== PA 16:0_16:1 ==

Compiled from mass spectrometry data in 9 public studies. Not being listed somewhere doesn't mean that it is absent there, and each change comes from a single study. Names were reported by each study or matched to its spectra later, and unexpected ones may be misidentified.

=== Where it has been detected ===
- cerebrum (Mus musculus): 2 studies
- blood plasma (Homo sapiens): 1 study
- cerebrospinal fluid (Homo sapiens): 1 study
- A549 cells (Homo sapiens): 1 study
- A549 cells (Homo sapiens with Rickettsia parkeri): 1 study
- blood (Homo sapiens): 1 study
- lung airways (Mus musculus): 1 study
- liver (Mus musculus): 1 study
- liver tumor (Mus musculus): 1 study
- spinal cord (Mus musculus): 1 study
- blood plasma (Rattus norvegicus): 1 study

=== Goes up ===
- plasma of adult male Sprague-Dawley rats; chronic unpredictable mild stress vs unstressed control, both given saline: 1.7× (n=8)

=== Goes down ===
- cerebrum of adult CST fl/fl mice; sulfatide deficiency vs control: 1.7× (n=6)